== ATP-binding cassette, subfamily G (WHITE), member 3-like 3 (Abcg3l2) in Rattus norvegicus [A0A0G2JTZ9] ==

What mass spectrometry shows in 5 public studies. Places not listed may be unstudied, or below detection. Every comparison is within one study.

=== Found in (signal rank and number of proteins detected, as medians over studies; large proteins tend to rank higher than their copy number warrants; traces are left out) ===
- biotube graft — rank 620 of 1600 (1 study)
- heart — rank 2900 of 5300 (2 studies, 2300 to 3500)
- INS-1E cells — rank 6600 of 10000 (1 study)

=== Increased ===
- liver of adult female Wistar rats | pregnancy (day 18 of gestation) vs non-pregnant | 1.6-fold (n=7)

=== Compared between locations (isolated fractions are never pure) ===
- Rattus norvegicus INS-1E cells | membrane fraction vs total lysate | 1.9-fold higher (n=3)